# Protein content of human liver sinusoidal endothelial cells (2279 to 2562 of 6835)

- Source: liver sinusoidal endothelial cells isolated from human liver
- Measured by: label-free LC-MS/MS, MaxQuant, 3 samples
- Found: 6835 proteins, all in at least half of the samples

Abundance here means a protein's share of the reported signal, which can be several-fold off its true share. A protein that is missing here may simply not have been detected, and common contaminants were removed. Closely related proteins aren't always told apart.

2279. BAZ1B – Tyrosine-protein kinase BAZ1B	44 ppm
2280. ARHGAP29 – Rho GTPase-activating protein 29	44 ppm
2281. CELF1 – CUGBP Elav-like family member 1	44 ppm
2282. QPCTL – Glutaminyl-peptide cyclotransferase-like protein	44 ppm
2283. DHX37 – Probable ATP-dependent RNA helicase DHX37	44 ppm
2284. SLC29A1 – Equilibrative nucleoside transporter 1	44 ppm
2285. MCFD2 – Multiple coagulation factor deficiency protein 2	44 ppm
2286. KDELR1 – ER lumen protein-retaining receptor 1	44 ppm
2287. RETREG3 – Reticulophagy regulator 3	44 ppm
2288. EIF2B5 – Translation initiation factor eIF2B subunit epsilon	44 ppm
2289. GOLT1B – Vesicle transport protein GOT1B	44 ppm
2290. HERC4 – Probable E3 ubiquitin-protein ligase HERC4	44 ppm
2291. UBA3 – NEDD8-activating enzyme E1 catalytic subunit	44 ppm
2292. HIBCH – 3-hydroxyisobutyryl-CoA hydrolase, mitochondrial	44 ppm
2293. DHX36 – ATP-dependent DNA/RNA helicase DHX36	44 ppm
2294. RRS1 – Ribosome biogenesis regulatory protein homolog	44 ppm
2295. NEK9 – Serine/threonine-protein kinase Nek9	44 ppm
2296. STAT2 – Signal transducer and activator of transcription 2	44 ppm
2297. XPO4 – Exportin-4	44 ppm
2298. AGFG1 – Arf-GAP domain and FG repeat-containing protein 1	43 ppm
2299. PDCD4 – Programmed cell death protein 4	43 ppm
2300. NUP85 – Nuclear pore complex protein Nup85	43 ppm
2301. IPO11 – Importin-11	43 ppm
2302. DPY19L1 – Protein C-mannosyl-transferase DPY19L1	43 ppm
2303. TGOLN2 – Trans-Golgi network integral membrane protein 2	43 ppm
2304. GSTM3 – Glutathione S-transferase Mu 3	43 ppm
2305. RPL22L1 – Ribosomal protein eL22-like	43 ppm
2306. MAPK14 – Mitogen-activated protein kinase 14	43 ppm
2307. DNAAF5 – Dynein axonemal assembly factor 5	43 ppm
2308. ITM2B – Integral membrane protein 2B	43 ppm
2309. SMCHD1 – Structural maintenance of chromosomes flexible hinge domain-containing protein 1	43 ppm
2310. DHX16 – Pre-mRNA-splicing factor ATP-dependent RNA helicase DHX16	43 ppm
2311. RABAC1 – Prenylated Rab acceptor protein 1	43 ppm
2312. LANCL1 – Glutathione S-transferase LANCL1	43 ppm
2313. RMDN1 – Regulator of microtubule dynamics protein 1	43 ppm
2314. GRN – Progranulin	43 ppm
2315. STX8 – Syntaxin-8	43 ppm
2316. DGAT1 – Diacylglycerol O-acyltransferase 1	43 ppm
2317. EFL1 – Elongation factor-like GTPase 1	43 ppm
2318. NUDT5 – ADP-sugar pyrophosphatase	43 ppm
2319. PFDN5 – Prefoldin subunit 5	43 ppm
2320. TARS2 – Threonine--tRNA ligase, mitochondrial	43 ppm
2321. GNL1 – Guanine nucleotide-binding protein-like 1	43 ppm
2322. MTHFD2 – Bifunctional methylenetetrahydrofolate dehydrogenase/cyclohydrolase, mitochondrial	43 ppm
2323. ATP5PF – ATP synthase peripheral stalk subunit F6, mitochondrial	43 ppm
2324. PPP4C – Serine/threonine-protein phosphatase 4 catalytic subunit	43 ppm
2325. UFD1 – Ubiquitin recognition factor in ER-associated degradation protein 1	43 ppm
2326. MRE11 – Double-strand break repair protein MRE11	42 ppm
2327. FHIP2A – FHF complex subunit HOOK interacting protein 2A	42 ppm
2328. TRMT112 – Multifunctional methyltransferase subunit TRM112-like protein	42 ppm
2329. YIF1A – Protein YIF1A	42 ppm
2330. HGH1 – Protein HGH1 homolog	42 ppm
2331. PRKAA1 – 5'-AMP-activated protein kinase catalytic subunit alpha-1	42 ppm
2332. FMNL2 – Formin-like protein 2	42 ppm
2333. TIPRL – TIP41-like protein	42 ppm
2334. DDX50 – ATP-dependent RNA helicase DDX50	42 ppm
2335. PWP1 – Periodic tryptophan protein 1 homolog	42 ppm
2336. ARRDC1 – Arrestin domain-containing protein 1	42 ppm
2337. NXN – Nucleoredoxin	42 ppm
2338. GTF2F2 – General transcription factor IIF subunit 2	42 ppm
2339. PUM1 – Pumilio homolog 1	42 ppm
2340. ARFIP1 – Arfaptin-1	42 ppm
2341. NIT2 – Omega-amidase NIT2	42 ppm
2342. DBI – Acyl-CoA-binding protein	42 ppm
2343. AGTRAP – Type-1 angiotensin II receptor-associated protein	42 ppm
2344. CCDC6 – Coiled-coil domain-containing protein 6	42 ppm
2345. ISG15 – Ubiquitin-like protein ISG15	42 ppm
2346. BCAR1 – Breast cancer anti-estrogen resistance protein 1	42 ppm
2347. TRIP11 – Thyroid receptor-interacting protein 11	42 ppm
2348. NPEPL1 – Probable aminopeptidase NPEPL1	42 ppm
2349. MAN1B1 – Endoplasmic reticulum mannosyl-oligosaccharide 1,2-alpha-mannosidase	42 ppm
2350. RCN3 – Reticulocalbin-3	42 ppm
2351. TUBG1/TUBG2 – Tubulin gamma-1 chain	42 ppm
2352. PPIH – Peptidyl-prolyl cis-trans isomerase H	42 ppm
2353. WDR55 – WD repeat-containing protein 55	42 ppm
2354. TP53I3 – Quinone oxidoreductase PIG3	42 ppm
2355. DERA – Deoxyribose-phosphate aldolase	42 ppm
2356. PNO1 – RNA-binding protein PNO1	42 ppm
2357. PDLIM4 – PDZ and LIM domain protein 4	42 ppm
2358. FAF1 – FAS-associated factor 1	42 ppm
2359. LYPLA1 – Acyl-protein thioesterase 1	42 ppm
2360. NEDD4 – E3 ubiquitin-protein ligase NEDD4	42 ppm
2361. NID1 – Nidogen-1	42 ppm
2362. WDR18 – WD repeat-containing protein 18	41 ppm
2363. NFKB1 – Nuclear factor NF-kappa-B p105 subunit	41 ppm
2364. CTTNBP2NL – CTTNBP2 N-terminal-like protein	41 ppm
2365. FECH – Ferrochelatase, mitochondrial	41 ppm
2366. CCDC124 – Coiled-coil domain-containing protein 124	41 ppm
2367. HIBADH – 3-hydroxyisobutyrate dehydrogenase, mitochondrial	41 ppm
2368. SLC17A5 – Sialin	41 ppm
2369. MRPL15 – Large ribosomal subunit protein uL15m	41 ppm
2370. ANGPT2 – Angiopoietin-2	41 ppm
2371. NOVA2 – RNA-binding protein Nova-2	41 ppm
2372. SRPK1 – SRSF protein kinase 1	41 ppm
2373. ABI1 – Abl interactor 1	41 ppm
2374. THOC1 – THO complex subunit 1	41 ppm
2375. CAPG – Macrophage-capping protein	41 ppm
2376. POFUT1 – GDP-fucose protein O-fucosyltransferase 1	41 ppm
2377. GLT8D1 – Glycosyltransferase 8 domain-containing protein 1	41 ppm
2378. MMUT – Methylmalonyl-CoA mutase, mitochondrial	41 ppm
2379. KIFBP – KIF-binding protein	41 ppm
2380. SNX18 – Sorting nexin-18	41 ppm
2381. SPCS1 – Signal peptidase complex subunit 1	41 ppm
2382. RB1 – Retinoblastoma-associated protein	41 ppm
2383. DPP9 – Dipeptidyl peptidase 9	41 ppm
2384. OSTF1 – Osteoclast-stimulating factor 1	41 ppm
2385. XRN1 – 5'-3' exoribonuclease 1	41 ppm
2386. QDPR – Dihydropteridine reductase	41 ppm
2387. NUDT16 – U8 snoRNA-decapping enzyme	41 ppm
2388. MRPL45 – Large ribosomal subunit protein mL45	40 ppm
2389. MEAK7 – MTOR-associated protein MEAK7	40 ppm
2390. CCDC86 – Coiled-coil domain-containing protein 86	40 ppm
2391. THOP1 – Thimet oligopeptidase	40 ppm
2392. IRF2BP2 – Interferon regulatory factor 2-binding protein 2	40 ppm
2393. ITCH – E3 ubiquitin-protein ligase Itchy homolog	40 ppm
2394. VPS52 – Vacuolar protein sorting-associated protein 52 homolog	40 ppm
2395. DCXR – L-xylulose reductase	40 ppm
2396. SMTN – Smoothelin	40 ppm
2397. NELFB – Negative elongation factor B	40 ppm
2398. MPG – DNA-3-methyladenine glycosylase	40 ppm
2399. TBC1D15 – TBC1 domain family member 15	40 ppm
2400. COL18A1 – Collagen alpha-1(XVIII) chain	40 ppm
2401. KDSR – 3-ketodihydrosphingosine reductase	40 ppm
2402. CHID1 – Chitinase domain-containing protein 1	40 ppm
2403. SLC33A1 – Acetyl-coenzyme A transporter 1	40 ppm
2404. POGLUT3 – Protein O-glucosyltransferase 3	40 ppm
2405. AAAS – Aladin	40 ppm
2406. RAB27A – Ras-related protein Rab-27A	40 ppm
2407. NAA25 – N-alpha-acetyltransferase 25, NatB auxiliary subunit	40 ppm
2408. PPP1R12C – Protein phosphatase 1 regulatory subunit 12C	40 ppm
2409. TCAF1 – TRPM8 channel-associated factor 1	40 ppm
2410. GCLM – Glutamate--cysteine ligase regulatory subunit	40 ppm
2411. MRPL53 – Large ribosomal subunit protein mL53	40 ppm
2412. HEATR3 – HEAT repeat-containing protein 3	40 ppm
2413. MSH6 – DNA mismatch repair protein Msh6	40 ppm
2414. NDRG4 – Protein NDRG4	40 ppm
2415. GNAI3 – Guanine nucleotide-binding protein G(i) subunit alpha-3	40 ppm
2416. MT-CO3 – Cytochrome c oxidase subunit 3	40 ppm
2417. ANAPC7 – Anaphase-promoting complex subunit 7	40 ppm
2418. GMPR2 – GMP reductase 2	40 ppm
2419. ZNF326 – DBIRD complex subunit ZNF326	40 ppm
2420. SEC24A – Protein transport protein Sec24A	40 ppm
2421. CD276 – CD276 antigen	39 ppm
2422. NEXN – Nexilin	39 ppm
2423. SLC25A12 – Electrogenic aspartate/glutamate antiporter SLC25A12, mitochondrial	39 ppm
2424. ZNF512 – Zinc finger protein 512	39 ppm
2425. GTF3C1 – General transcription factor 3C polypeptide 1	39 ppm
2426. TES – Testin	39 ppm
2427. ARL3 – ADP-ribosylation factor-like protein 3	39 ppm
2428. MRPS30 – Large ribosomal subunit protein mL65	39 ppm
2429. RBM22 – Pre-mRNA-splicing factor RBM22	39 ppm
2430. BGN – Biglycan	39 ppm
2431. SELENOF – Selenoprotein F	39 ppm
2432. PI4K2A – Phosphatidylinositol 4-kinase type 2-alpha	39 ppm
2433. SLC27A4 – Long-chain fatty acid transport protein 4	39 ppm
2434. SKIC8 – Superkiller complex protein 8	39 ppm
2435. NDUFB3 – NADH dehydrogenase [ubiquinone] 1 beta subcomplex subunit 3	39 ppm
2436. PDCD5 – Programmed cell death protein 5	39 ppm
2437. PIR – Pirin	39 ppm
2438. DYNLRB1 – Dynein light chain roadblock-type 1	39 ppm
2439. MRPS27 – Small ribosomal subunit protein mS27	39 ppm
2440. MARCHF5 – E3 ubiquitin-protein ligase MARCHF5	39 ppm
2441. CPNE2 – Copine-2	39 ppm
2442. ATP6AP2 – Renin receptor	39 ppm
2443. TCF25 – Ribosome quality control complex subunit TCF25	39 ppm
2444. AUP1 – Lipid droplet-regulating VLDL assembly factor AUP1	39 ppm
2445. ACOX1 – Peroxisomal acyl-coenzyme A oxidase 1	39 ppm
2446. GRB10 – Growth factor receptor-bound protein 10	39 ppm
2447. WDR44 – WD repeat-containing protein 44	39 ppm
2448. DCTN4 – Dynactin subunit 4	39 ppm
2449. GGCX – Vitamin K-dependent gamma-carboxylase	39 ppm
2450. GNPDA1 – Glucosamine-6-phosphate deaminase 1	39 ppm
2451. NUDT19 – Acyl-coenzyme A diphosphatase NUDT19	39 ppm
2452. MVK – Mevalonate kinase	38 ppm
2453. EBNA1BP2 – Probable rRNA-processing protein EBP2	38 ppm
2454. PLSCR1 – Phospholipid scramblase 1	38 ppm
2455. ZC3H15 – Zinc finger CCCH domain-containing protein 15	38 ppm
2456. GSDMD – Gasdermin-D	38 ppm
2457. CHLSN – Protein cholesin	38 ppm
2458. SLC35E1 – Solute carrier family 35 member E1	38 ppm
2459. PTPA – Serine/threonine-protein phosphatase 2A activator	38 ppm
2460. TOMM20 – Mitochondrial import receptor subunit TOM20 homolog	38 ppm
2461. PCCA – Propionyl-CoA carboxylase alpha chain, mitochondrial	38 ppm
2462. RFT1 – Man(5)GlcNAc(2)-PP-dolichol translocation protein RFT1	38 ppm
2463. TMX4 – Thioredoxin-related transmembrane protein 4	38 ppm
2464. ZRANB2 – Zinc finger Ran-binding domain-containing protein 2	38 ppm
2465. HSPA12B – Heat shock 70 kDa protein 12B	38 ppm
2466. ME1 – NADP-dependent malic enzyme	38 ppm
2467. GUSB – Beta-glucuronidase	38 ppm
2468. CSNK1D – Casein kinase I isoform delta	38 ppm
2469. UBR5 – E3 ubiquitin-protein ligase UBR5	38 ppm
2470. GRB2 – Growth factor receptor-bound protein 2	38 ppm
2471. IST1 – IST1 homolog	38 ppm
2472. SEH1L – Nucleoporin SEH1	38 ppm
2473. MMGT1 – ER membrane protein complex subunit 5	38 ppm
2474. PREP – Prolyl endopeptidase	38 ppm
2475. ZNF598 – E3 ubiquitin-protein ligase ZNF598	37 ppm
2476. SCAMP3 – Secretory carrier-associated membrane protein 3	37 ppm
2477. CASP3 – Caspase-3	37 ppm
2478. SLC7A1 – High affinity cationic amino acid transporter 1	37 ppm
2479. USP39 – Ubiquitin carboxyl-terminal hydrolase 39	37 ppm
2480. EXOC3 – Exocyst complex component 3	37 ppm
2481. ARL2 – ADP-ribosylation factor-like protein 2	37 ppm
2482. ARIH1 – E3 ubiquitin-protein ligase ARIH1	37 ppm
2483. COG7 – Conserved oligomeric Golgi complex subunit 7	37 ppm
2484. BICD2 – Protein bicaudal D homolog 2	37 ppm
2485. CSTF2 – Cleavage stimulation factor subunit 2	37 ppm
2486. VTA1 – Vacuolar protein sorting-associated protein VTA1 homolog	37 ppm
2487. SLC25A44 – Solute carrier family 25 member 44	37 ppm, seen in 2 of 3
2488. AMPD2 – AMP deaminase 2	37 ppm
2489. COG4 – Conserved oligomeric Golgi complex subunit 4	37 ppm
2490. XPO6 – Exportin-6	37 ppm
2491. TFAM – Transcription factor A, mitochondrial	37 ppm
2492. PCYT2 – Ethanolamine-phosphate cytidylyltransferase	37 ppm
2493. TMEM258 – Dolichyl-diphosphooligosaccharide--protein glycosyltransferase subunit TMEM258	37 ppm
2494. RELCH – RAB11-binding protein RELCH	37 ppm
2495. GSK3B – Glycogen synthase kinase-3 beta	37 ppm
2496. TRRAP – Transformation/transcription domain associated protein	37 ppm
2497. SRSF4 – Serine/arginine-rich splicing factor 4	37 ppm
2498. STRN – Striatin	37 ppm
2499. WDR75 – WD repeat-containing protein 75	37 ppm
2500. PPP1CC – Serine/threonine-protein phosphatase PP1-gamma catalytic subunit	37 ppm
2501. URB1 – Nucleolar pre-ribosomal-associated protein 1	37 ppm
2502. LSM14A – Protein LSM14 homolog A	37 ppm
2503. TEX264 – Testis-expressed protein 264	37 ppm
2504. GOSR2 – Golgi SNAP receptor complex member 2	37 ppm
2505. GALNT7 – N-acetylgalactosaminyltransferase 7	36 ppm
2506. DDX47 – Probable ATP-dependent RNA helicase DDX47	36 ppm
2507. SNX4 – Sorting nexin-4	36 ppm
2508. EXOC8 – Exocyst complex component 8	36 ppm
2509. TRAPPC3 – Trafficking protein particle complex subunit 3	36 ppm
2510. JPT1 – Jupiter microtubule associated homolog 1	36 ppm
2511. NDUFA5 – NADH dehydrogenase [ubiquinone] 1 alpha subcomplex subunit 5	36 ppm
2512. UTP3 – Something about silencing protein 10	36 ppm
2513. PPAN – Suppressor of SWI4 1 homolog	36 ppm
2514. TACO1 – Translational activator of cytochrome c oxidase 1	36 ppm
2515. RBM26 – RNA-binding protein 26	36 ppm
2516. CHP1 – Calcineurin B homologous protein 1	36 ppm
2517. SMARCD2 – SWI/SNF-related matrix-associated actin-dependent regulator of chromatin subfamily D member 2	36 ppm
2518. MAD1L1 – Mitotic spindle assembly checkpoint protein MAD1	36 ppm
2519. ALG5 – Dolichyl-phosphate beta-glucosyltransferase	36 ppm
2520. ENY2 – Transcription and mRNA export factor ENY2	36 ppm
2521. H1-3 – Histone H1.3	36 ppm
2522. GIT2 – ARF GTPase-activating protein GIT2	36 ppm
2523. RBMS1 – RNA-binding motif, single-stranded-interacting protein 1	36 ppm
2524. PLXNB2 – Plexin-B2	36 ppm
2525. UBQLN4 – Ubiquilin-4	36 ppm
2526. GNPAT – Dihydroxyacetone phosphate acyltransferase	36 ppm
2527. SERINC1 – Serine incorporator 1	36 ppm
2528. LAMA4 – Laminin subunit alpha-4	36 ppm
2529. ZNF185 – Zinc finger protein 185	36 ppm
2530. ZNF638 – Zinc finger protein 638	36 ppm
2531. PYCR3 – Pyrroline-5-carboxylate reductase 3	36 ppm
2532. PPAT – Amidophosphoribosyltransferase	36 ppm
2533. TNFAIP2 – Tumor necrosis factor alpha-induced protein 2	36 ppm
2534. SLC12A2 – Solute carrier family 12 member 2	36 ppm
2535. SULT1E1 – Sulfotransferase 1E1	36 ppm
2536. CPT2 – Carnitine O-palmitoyltransferase 2, mitochondrial	36 ppm
2537. AIP – AH receptor-interacting protein	35 ppm
2538. MRPS28 – Small ribosomal subunit protein bS1m	35 ppm
2539. COL5A1 – Collagen alpha-1(V) chain	35 ppm
2540. MROH2A – Maestro heat-like repeat-containing protein family member 2A	35 ppm
2541. RPF2 – Ribosome production factor 2 homolog	35 ppm
2542. RFC3 – Replication factor C subunit 3	35 ppm
2543. GTF2F1 – General transcription factor IIF subunit 1	35 ppm
2544. PPP4R3A – Serine/threonine-protein phosphatase 4 regulatory subunit 3A	35 ppm
2545. LYPLAL1 – Lysophospholipase-like protein 1	35 ppm
2546. P2RX4 – P2X purinoceptor 4	35 ppm
2547. COMMD5 – COMM domain-containing protein 5	35 ppm
2548. PACS1 – Phosphofurin acidic cluster sorting protein 1	35 ppm
2549. HSD17B11 – Estradiol 17-beta-dehydrogenase 11	35 ppm
2550. CRYAB – Alpha-crystallin B chain	35 ppm, seen in 2 of 3
2551. NIPSNAP1 – Protein NipSnap homolog 1	35 ppm
2552. PPP1R10 – Serine/threonine-protein phosphatase 1 regulatory subunit 10	35 ppm
2553. ALG6 – Dolichyl pyrophosphate Man9GlcNAc2 alpha-1,3-glucosyltransferase	35 ppm
2554. ATP6AP1 – V-type proton ATPase subunit S1	35 ppm
2555. C11orf68 – UPF0696 protein C11orf68	35 ppm
2556. TXNDC9 – Thioredoxin domain-containing protein 9	35 ppm
2557. ABHD12 – Lysophosphatidylserine lipase ABHD12	35 ppm
2558. NAGLU – Alpha-N-acetylglucosaminidase	35 ppm
2559. EMG1 – Ribosomal RNA small subunit methyltransferase NEP1	35 ppm
2560. ANP32E – Acidic leucine-rich nuclear phosphoprotein 32 family member E	35 ppm
2561. CYB5A – Cytochrome b5	35 ppm
2562. METAP1 – Methionine aminopeptidase 1	35 ppm